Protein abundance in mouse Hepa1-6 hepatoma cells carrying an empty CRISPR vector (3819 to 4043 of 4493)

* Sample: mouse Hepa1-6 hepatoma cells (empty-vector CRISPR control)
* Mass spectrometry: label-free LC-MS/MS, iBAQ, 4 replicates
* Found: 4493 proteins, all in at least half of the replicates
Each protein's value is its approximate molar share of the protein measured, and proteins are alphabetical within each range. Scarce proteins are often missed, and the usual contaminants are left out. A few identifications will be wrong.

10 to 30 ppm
* 2700029M09Rik
* 9030624J02Rik
* 9130011E15Rik
* A230046K03Rik
* Abcc1
* Abcc4
* Aida
* Aim1
* Akap1
* Anapc1
* Ankhd1
* Ascc2
* Baz1a
* Brca1
* Brd2
* Cactin
* Cad
* Ccdc93
* Ccnd1
* Ccnl1
* Ccny
* Ckap5
* Clip2
* Cog1
* Cog2
* Cpd
* Crbn
* Crisp1
* Csnk1e
* Cul2
* Cul5
* D1Bwg0212e
* Dctn1
* Dcun1d5
* Ddx19a
* Ddx54
* Dennd4c
* Dhx16
* Diap1
* Dicer1
* Dsn1
* Ect2
* Eefsec
* Ehd2
* Elmsan1
* Elp2
* Ephx2
* Eps8l3
* Erc1
* Esam
* Exoc2
* Exoc6b
* Fam160a2
* Fam21
* Fanci
* Fastkd5
* Fat1
* Fez2
* Fhod1
* Fndc3b
* Foxk1
* Frmd4a
* Fuk
* Gak
* Gapvd1
* Gcc1
* Gle1
* Glmn
* Gltscr2
* Gnl1
* Gnpat
* Gtf3c4
* Hdac3
* Heatr1
* Helz
* Herpud1
* Hkdc1
* Hps5
* Ints5
* Ints6
* Iqcb1
* Kdm3a
* Kdm6a
* Kif22
* Kif3a
* Ktn1
* Limd1
* Lonp2
* Lrwd1
* Mad1l1
* Mad2l1bp
* Mapk8
* Mcm3ap
* Meaf6
* Med1
* Med24
* Med31
* Mettl13
* Micall2
* Mki67
* Mllt4
* Mon2
* Mrpl50
* Mtmr3
* Myo18a
* Naa35
* Nab1
* Nat10
* Nbas
* Ncapd2
* Ncor1
* Nes
* Nfkb1
* Nfkb2
* Nhsl1
* Nol8
* Nr3c1
* Nrg1
* Nsmce4a
* Nsun5
* Nup107
* Nup205
* Nxn
* Orc4
* Osbpl2
* Osbpl3
* Pan3
* Patl1
* Paxbp1
* Pdcd11
* Pigt
* Plcd3
* Pml
* Pnkp
* Pold1
* Polr1a
* Polr2b
* Pon3
* Ppap2c
* Ppp1r12c
* Ppp2r5c
* Ppp4r1
* Pptc7
* Prrc2a
* Prrc2b
* Ptpre
* Ptprg
* Pum2
* Qrsl1
* Qser1
* Rab11fip5
* Rab43
* Rab4b
* Rai14
* Rap1gds1
* Raph1
* Rars2
* Rbm19
* Rbm5
* Rif1
* Rin1
* Riok1
* Rnf20
* Rock2
* Rprd1a
* Rsf1
* Rybp
* Saal1
* Sbno1
* Scrib
* Scyl1
* Sdf4
* Sec14l1
* Selo
* Sh3rf1
* Skp2
* Slc15a4
* Slfn9
* Slk
* Smad3
* Smarcad1
* Smek1
* Smg6
* Smpd2
* Snx4
* Specc1
* Supt6h
* Sympk
* Syne2
* Tbl1xr1
* Tbl3
* Tdrd3
* Tdrd7
* Tecpr1
* Tfip11
* Tgs1
* Tjp1
* Trappc8
* Trim14
* Trim24
* Trmt10a
* Trmu
* Ttc39b
* Txndc15
* Ube2o
* Ube2v2
* Uchl5
* Uhrf2
* Unc13d
* Usp15
* Usp4
* Vac14
* Vps33a
* Vps37b
* Vps41
* Vps4a
* Wdr7
* Wdtc1
* Whsc1
* Xab2
* Xpo7
* Yes1
* Zc3hav1
* Zfp280c
* Zhx1